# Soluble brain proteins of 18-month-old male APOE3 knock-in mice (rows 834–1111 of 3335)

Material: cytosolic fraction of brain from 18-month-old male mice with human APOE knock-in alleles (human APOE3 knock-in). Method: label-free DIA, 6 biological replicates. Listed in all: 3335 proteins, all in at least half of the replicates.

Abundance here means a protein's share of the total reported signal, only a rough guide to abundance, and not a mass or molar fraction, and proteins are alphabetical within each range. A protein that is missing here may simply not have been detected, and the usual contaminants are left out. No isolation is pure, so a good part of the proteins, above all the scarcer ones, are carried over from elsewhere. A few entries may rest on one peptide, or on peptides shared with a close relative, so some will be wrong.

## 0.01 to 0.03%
- Abhd14b (Putative protein-lysine deacylase ABHD14B)
- Abi1 (Abl interactor 1)
- Abi2 (Abl interactor 2)
- Acsl3 (Fatty acid CoA ligase Acsl3)
- Actn4 (Alpha-actinin-4)
- Actr10 (Actin-related protein 10)
- Acyp1 (Acylphosphatase-1)
- Acyp2 (Acylphosphatase-2)
- Add2 (Beta-adducin)
- Adk (Adenosine kinase)
- Adprh (ADP-ribosylhydrolase ARH1)
- Adsl (Adenylosuccinate lyase)
- Aimp1 (Aminoacyl tRNA synthase complex-interacting multifunctional protein 1)
- Ak3 (GTP:AMP phosphotransferase AK3, mitochondrial)
- Akr7a2 (Aflatoxin B1 aldehyde reductase member 2)
- Alad (Delta-aminolevulinic acid dehydratase)
- Alyref (THO complex subunit 4)
- Ampd2 (AMP deaminase 2)
- Anxa7 (Annexin A7)
- Ap1g1 (AP-1 complex subunit gamma-1)
- Apoa1 (Apolipoprotein A-I)
- Aprt (Adenine phosphoribosyltransferase)
- Arhgef7 (Rho guanine nucleotide exchange factor 7)
- Asns (Asparagine synthetase [glutamine-hydrolyzing])
- Atcay (Caytaxin)
- Atp1b3 (Sodium/potassium-transporting ATPase subunit beta-3)
- Atp2c1 (Calcium-transporting ATPase type 2C member 1)
- Atp5po (ATP synthase peripheral stalk subunit OSCP, mitochondrial)
- Atp8a1 (Phospholipid-transporting ATPase IA)
- Bag6 (Large proline-rich protein BAG6)
- Bsn (Protein bassoon)
- C1qa (Complement C1q subcomponent subunit A)
- C1qc (Complement C1q subcomponent subunit C)
- Cab39 (Calcium-binding protein 39)
- Camk2g (Calcium/calmodulin-dependent protein kinase type II subunit gamma)
- Camk4 (Calcium/calmodulin-dependent protein kinase type IV)
- Capn2 (Calpain-2 catalytic subunit)
- Carhsp1 (Calcium-regulated heat stable protein 1)
- Cdipt (CDP-diacylglycerol--inositol 3-phosphatidyltransferase)
- Cds2 (Phosphatidate cytidylyltransferase 2)
- Cfl2 (Cofilin-2)
- Chordc1 (Cysteine and histidine-rich domain-containing protein 1)
- Clasp2 (CLIP-associating protein 2)
- Clint1 (Clathrin interactor 1)
- Clta (Clathrin light chain A)
- Cltb (Clathrin light chain B)
- Comt (Catechol O-methyltransferase)
- Copa (Coatomer subunit alpha)
- Cops4 (COP9 signalosome complex subunit 4)
- Cops5 (COP9 signalosome complex subunit 5)
- Cops7a (COP9 signalosome complex subunit 7a)
- Cops8 (COP9 signalosome complex subunit 8)
- Coro2b (Coronin-2B)
- Crip2 (Cysteine-rich protein 2)
- Crkl (Crk-like protein)
- Cryab (Alpha-crystallin B chain)
- Cryz (Quinone oxidoreductase)
- Csnk2a1 (Casein kinase II subunit alpha)
- Csnk2b (Casein kinase II subunit beta)
- Cul3 (Cullin-3)
- Cyfip1 (Cytoplasmic FMR1-interacting protein 1)
- Cyth2 (Cytohesin-2)
- Dab1 (Disabled homolog 1)
- Dcps (m7GpppX diphosphatase)
- Ddost (Dolichyl-diphosphooligosaccharide--protein glycosyltransferase 48 kDa subunit)
- Ddx1 (ATP-dependent RNA helicase DDX1)
- Ddx3x (ATP-dependent RNA helicase DDX3X)
- Ddx6 (Probable ATP-dependent RNA helicase DDX6)
- Dgkb (Diacylglycerol kinase beta)
- Dlg1 (Disks large homolog 1)
- Dlg2 (Disks large homolog 2)
- Echdc1 (Ethylmalonyl-CoA decarboxylase)
- Eif3a (Eukaryotic translation initiation factor 3 subunit A)
- Eif3b (Eukaryotic translation initiation factor 3 subunit B)
- Eif3c (Eukaryotic translation initiation factor 3 subunit C)
- Eif3j1 (Eukaryotic translation initiation factor 3 subunit J-A)
- Eif4g1 (Eukaryotic translation initiation factor 4 gamma 1)
- Ensa (Alpha-endosulfine)
- Ephx1 (Epoxide hydrolase 1)
- Epn2 (Epsin-2)
- Ewsr1 (RNA-binding protein EWS)
- Exoc4 (Exocyst complex component 4)
- Fkbp3 (Peptidyl-prolyl cis-trans isomerase FKBP3)
- Fn3krp (Ketosamine-3-kinase)
- Fus (RNA-binding protein FUS)
- G3bp2 (Ras GTPase-activating protein-binding protein 2)
- Gad2 (Glutamate decarboxylase 2)
- Gart (Trifunctional purine biosynthetic protein adenosine-3)
- Gbe1 (1,4-alpha-glucan-branching enzyme)
- Gclc (Glutamate--cysteine ligase catalytic subunit)
- Git1 (ARF GTPase-activating protein GIT1)
- Gmps (GMP synthase [glutamine-hydrolyzing])
- Gnb5 (Guanine nucleotide-binding protein subunit beta-5)
- Gnl1 (Guanine nucleotide-binding protein-like 1)
- Gnpda1 (Glucosamine-6-phosphate deaminase 1)
- Gphn (Gephyrin)
- Gps1 (COP9 signalosome complex subunit 1)
- Gpx1 (Glutathione peroxidase 1)
- Grm3 (Metabotropic glutamate receptor 3)
- Gsk3a (Glycogen synthase kinase-3 alpha)
- Gucy1b1 (Guanylate cyclase soluble subunit beta-1)
- Hacd3 (Very-long-chain (3R)-3-hydroxyacyl-CoA dehydratase 3)
- Hadha (Trifunctional enzyme subunit alpha, mitochondrial)
- Hars1 (Histidine--tRNA ligase, cytoplasmic)
- Hdgfl3 (Hepatoma-derived growth factor-related protein 3)
- Hgs (Hepatocyte growth factor-regulated tyrosine kinase substrate)
- Hibadh (3-hydroxyisobutyrate dehydrogenase, mitochondrial)
- Hnrnpa0 (Heterogeneous nuclear ribonucleoprotein A0)
- Hnrnpa1 (Heterogeneous nuclear ribonucleoprotein A1)
- Hnrnpab (Heterogeneous nuclear ribonucleoprotein A/B)
- Hnrnph1 (Heterogeneous nuclear ribonucleoprotein H)
- Hpcal4 (Hippocalcin-like protein 4)
- Hsd17b12 (Very-long-chain 3-oxoacyl-CoA reductase)
- Iars1 (Isoleucine--tRNA ligase, cytoplasmic)
- Inpp4a (Inositol polyphosphate-4-phosphatase type I A)
- Isoc1 (Isochorismatase domain-containing protein 1)
- Ivd (Isovaleryl-CoA dehydrogenase, mitochondrial)
- Jpt1 (Jupiter microtubule associated homolog 1)
- Kbtbd11 (Kelch repeat and BTB domain-containing protein 11)
- Kcna2 (Potassium voltage-gated channel subfamily A member 2)
- Kctd12 (BTB/POZ domain-containing protein KCTD12)
- Kiaa0513 (Uncharacterized protein KIAA0513)
- Kif21a (Kinesin-like protein KIF21A)
- Kif2a (Kinesin-like protein KIF2A)
- Kif5c (Kinesin heavy chain isoform 5C)
- Lgals1 (Galectin-1)
- Lgi1 (Leucine-rich glioma-inactivated protein 1)
- Lin7a (Protein lin-7 homolog A)
- Lonp1 (Lon protease homolog, mitochondrial)
- Lrp1 (Prolow-density lipoprotein receptor-related protein 1)
- Lrrc47 (Leucine-rich repeat-containing protein 47)
- Lrrc59 (Leucine-rich repeat-containing protein 59)
- Lypla1 (Acyl-protein thioesterase 1)
- Lypla2 (Acyl-protein thioesterase 2)
- Map2k4 (Dual specificity mitogen-activated protein kinase kinase 4)
- Map7d1 (MAP7 domain-containing protein 1)
- Mapre2 (Microtubule-associated protein RP/EB family member 2)
- Marcks (Myristoylated alanine-rich C-kinase substrate)
- Mars1 (Methionine--tRNA ligase, cytoplasmic)
- Mat2b (Methionine adenosyltransferase 2 subunit beta)
- Mdp1 (Magnesium-dependent phosphatase 1)
- Mog (Myelin-oligodendrocyte glycoprotein)
- Myo18a (Unconventional myosin-XVIIIa)
- Naca (Nascent polypeptide-associated complex subunit alpha, muscle-specific form)
- Nans (N-acetylneuraminate-9-phosphate synthase)
- Nap1l4 (Nucleosome assembly protein 1-like 4)
- Nbea (Neurobeachin)
- Nceh1 (Neutral cholesterol ester hydrolase 1)
- Nckipsd (NCK-interacting protein with SH3 domain)
- Ncoa7 (Nuclear receptor coactivator 7)
- Nf1 (Neurofibromin)
- Nif3l1 (NIF3-like protein 1)
- Nptx1 (Neuronal pentraxin-1)
- Nrcam (Neuronal cell adhesion molecule)
- Nrxn3 (Neurexin-3)
- Nudc (Nuclear migration protein nudC)
- Nudcd3 (NudC domain-containing protein 3)
- Ogt (UDP-N-acetylglucosamine--peptide N-acetylglucosaminyltransferase 110 kDa subunit)
- Oxsr1 (Serine/threonine-protein kinase OSR1)
- Pa2g4 (Proliferation-associated protein 2G4)
- Pacs1 (Phosphofurin acidic cluster sorting protein 1)
- Paics (Bifunctional phosphoribosylaminoimidazole carboxylase/phosphoribosylaminoimidazole succinocarboxamide synthetase)
- Pak3 (Serine/threonine-protein kinase PAK 3)
- Pccb (Propionyl-CoA carboxylase beta chain, mitochondrial)
- Pdcd6 (Programmed cell death protein 6)
- Pea15 (Astrocytic phosphoprotein PEA-15)
- Pex5l (PEX5-related protein)
- Pfas (Phosphoribosylformylglycinamidine synthase)
- Pgm3 (Phosphoacetylglucosamine mutase)
- Phpt1 (14 kDa phosphohistidine phosphatase)
- Picalm (Phosphatidylinositol-binding clathrin assembly protein)
- Pip4k2b (Phosphatidylinositol 5-phosphate 4-kinase type-2 beta)
- Pip4k2c (Phosphatidylinositol 5-phosphate 4-kinase type-2 gamma)
- Pithd1 (PITH domain-containing protein 1)
- Plcxd3 (PI-PLC X domain-containing protein 3)
- Pld3 (5'-3' exonuclease PLD3)
- Pnp (Purine nucleoside phosphorylase)
- Ppm1a (Protein phosphatase 1A)
- Ppp1r11 (E3 ubiquitin-protein ligase PPP1R11)
- Ppp2r5c (Serine/threonine-protein phosphatase 2A 56 kDa regulatory subunit gamma isoform)
- Psmc3 (26S proteasome regulatory subunit 6A)
- Psmd11 (26S proteasome non-ATPase regulatory subunit 11)
- Psmd13 (26S proteasome non-ATPase regulatory subunit 13)
- Psmd3 (26S proteasome non-ATPase regulatory subunit 3)
- Psmd4 (26S proteasome non-ATPase regulatory subunit 4)
- Psmd7 (26S proteasome non-ATPase regulatory subunit 7)
- Psmd8 (26S proteasome non-ATPase regulatory subunit 8)
- Psmd9 (26S proteasome non-ATPase regulatory subunit 9)
- Psph (Phosphoserine phosphatase)
- Ptpn11 (Tyrosine-protein phosphatase non-receptor type 11)
- Ptpn23 (Tyrosine-protein phosphatase non-receptor type 23)
- Pts (6-pyruvoyl tetrahydrobiopterin synthase)
- Pzp (Pregnancy zone protein)
- Q91V76 (Ester hydrolase C11orf54 homolog)
- Rab1b (Ras-related protein Rab-1B)
- Rab4b (Ras-related protein Rab-4B)
- Rab5c (Ras-related protein Rab-5C)
- Rab6a (Ras-related protein Rab-6A)
- Rabl6 (Rab-like protein 6)
- Rad23b (UV excision repair protein RAD23 homolog B)
- Ranbp3 (Ran-binding protein 3)
- Rap1gap (Rap1 GTPase-activating protein 1)
- Rap2b (Ras-related protein Rap-2b)
- Rapgef2 (Rap guanine nucleotide exchange factor 2)
- Rars1 (Arginine--tRNA ligase, cytoplasmic)
- Rasal1 (RasGAP-activating-like protein 1)
- Relch (RAB11-binding protein RELCH)
- Rhog (Rho-related GTP-binding protein RhoG)
- Rnpep (Aminopeptidase B)
- RO60 (RNA-binding protein Ro60)
- Rock2 (Rho-associated protein kinase 2)
- Rpl15 (Large ribosomal subunit protein eL15)
- Rpl17 (Large ribosomal subunit protein uL22)
- Rpl32 (Large ribosomal subunit protein eL32)
- Rpl34 (Large ribosomal subunit protein eL34)
- Rpl35a (Large ribosomal subunit protein eL33)
- Rpl38 (Large ribosomal subunit protein eL38)
- Rpn1 (Dolichyl-diphosphooligosaccharide--protein glycosyltransferase subunit 1)
- Rps12 (Small ribosomal subunit protein eS12)
- Rps15 (Small ribosomal subunit protein uS19)
- Rps17 (Small ribosomal subunit protein eS17)
- Rps24 (Small ribosomal subunit protein eS24)
- Rtcb (RNA-splicing ligase RtcB homolog)
- Rtf1 (RNA polymerase-associated protein RTF1 homolog)
- S100a1 (Protein S100-A1)
- Scamp1 (Secretory carrier-associated membrane protein 1)
- Scamp3 (Secretory carrier-associated membrane protein 3)
- Sdha (Succinate dehydrogenase [ubiquinone] flavoprotein subunit, mitochondrial)
- Septin9 (Septin-9)
- Sh3bgrl (Adapter Sh3bgrl)
- Sh3bgrl2 (SH3 domain-binding glutamic acid-rich-like protein 2)
- Sh3glb1 (Endophilin-B1)
- Sirt2 (NAD-dependent protein deacetylase sirtuin-2)
- Slc4a1 (Band 3 anion transport protein)
- Slc8a2 (Sodium/calcium exchanger 2)
- Slk (STE20-like serine/threonine-protein kinase)
- Smap1 (Stromal membrane-associated protein 1)
- Smap2 (Stromal membrane-associated protein 2)
- Snd1 (Staphylococcal nuclease domain-containing protein 1)
- Snx2 (Sorting nexin-2)
- Snx3 (Sorting nexin-3)
- Snx4 (Sorting nexin-4)
- Sord (Sorbitol dehydrogenase)
- Sparcl1 (SPARC-like protein 1)
- Srsf2 (Serine/arginine-rich splicing factor 2)
- Srsf5 (Serine/arginine-rich splicing factor 5)
- Stk39 (STE20/SPS1-related proline-alanine-rich protein kinase)
- Stx12 (Syntaxin-12)
- Syn3 (Synapsin-3)
- Syncrip (Heterogeneous nuclear ribonucleoprotein Q)
- Syt12 (Synaptotagmin-12)
- Syt5 (Synaptotagmin-5)
- Tars1 (Threonine--tRNA ligase 1, cytoplasmic)
- Tbcb (Tubulin-folding cofactor B)
- Tecr (Very-long-chain enoyl-CoA reductase)
- Them4 (Acyl-coenzyme A thioesterase THEM4)
- Tiprl (TIP41-like protein)
- Tmod2 (Tropomodulin-2)
- Tom1 (Target of Myb1 membrane trafficking protein)
- Tpd52 (Tumor protein D52)
- Tpd52l2 (Tumor protein D54)
- Tppp3 (Tubulin polymerization-promoting protein family member 3)
- Trim28 (Transcription intermediary factor 1-beta)
- Tsn (Translin)
- Ttyh1 (Protein tweety homolog 1)
- Ube2k (Ubiquitin-conjugating enzyme E2 K)
- Ube2o ((E3-independent) E2 ubiquitin-conjugating enzyme UBE2O)
- Uchl3 (Ubiquitin carboxyl-terminal hydrolase isozyme L3)
- Ufm1 (Ubiquitin-fold modifier 1)
- Uqcrc2 (Cytochrome b-c1 complex subunit 2, mitochondrial)
- Uso1 (General vesicular transport factor p115)
- Vcl (Vinculin)
- Vdac2 (Non-selective voltage-gated ion channel VDAC2)
- Vdac3 (Non-selective voltage-gated ion channel VDAC3)
- Vps53 (Vacuolar protein sorting-associated protein 53 homolog)
- Wasf1 (Actin-binding protein WASF1)
- Wdr37 (WD repeat-containing protein 37)
- Wdr7 (WD repeat-containing protein 7)